Proteins co-purifying with a second HA-tagged pathogenic ClC-5 mutant versus wild-type ClC-5 in human renal proximal tubule epithelial cells

ClC-5 is a chloride/proton exchanger in the endosomes of kidney proximal tubule cells, and loss-of-function mutations in CLCN5 cause Dent's disease. Human proximal tubule epithelial cells lacking endogenous CLCN5 were made to express either HA-tagged wild-type ClC-5 or one of three disease-causing variants (V523∆, E527D or I524K). Which variant this one is was not specified. Anti-HA pull-downs from the mutant cells were compared with those from wild-type cells.

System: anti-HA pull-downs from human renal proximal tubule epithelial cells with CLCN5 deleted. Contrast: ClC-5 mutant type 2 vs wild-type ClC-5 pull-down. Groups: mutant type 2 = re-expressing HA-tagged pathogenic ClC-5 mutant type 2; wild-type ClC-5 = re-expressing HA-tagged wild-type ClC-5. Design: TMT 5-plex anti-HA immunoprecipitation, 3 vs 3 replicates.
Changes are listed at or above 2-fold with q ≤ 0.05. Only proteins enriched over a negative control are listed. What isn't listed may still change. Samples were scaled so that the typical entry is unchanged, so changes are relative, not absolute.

Of 2177 proteins tested, none was higher and 5 lower in “mutant type 2” than in “wild-type ClC-5”.

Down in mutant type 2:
Prostaglandin E synthase 2 (PTGES2): 4.5×, 3/3 agree; H(+)/Cl(-) exchange transporter 5 (CLCN5): 2.7×, 3/3 agree; Transmembrane protein 43 (TMEM43): 2.5×, 3/3 agree; Malectin (MLEC): 2.4×, 3/3 agree; Xanthine dehydrogenase/oxidase (XDH): 2.4×, 3/3 agree.

The mutant bait itself is recovered roughly 2.7-fold less than wild-type ClC-5. The lower co-purification of PTGES2, TMEM43, malectin and xanthine dehydrogenase may thus largely follow the smaller amount of bait.